# Staphylococcus aureus Penicillin-binding protein 1 (SAOUHSC_01145)

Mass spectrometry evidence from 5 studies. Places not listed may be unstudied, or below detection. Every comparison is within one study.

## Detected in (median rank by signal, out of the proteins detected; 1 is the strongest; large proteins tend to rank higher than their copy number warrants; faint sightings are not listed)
- cultured cells [rank 760 of 1500 (5 studies, 380 to 920)]

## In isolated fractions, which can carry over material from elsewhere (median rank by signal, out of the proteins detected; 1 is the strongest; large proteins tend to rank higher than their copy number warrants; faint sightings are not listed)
- cultured cells, cell surface [rank 220 of 750 (1 study)]

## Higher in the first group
- sorafenib (1.5 µM) vs DMSO, in culture supernatant of Staphylococcus aureus NCTC 8325 cells: 2.8-fold (n=4)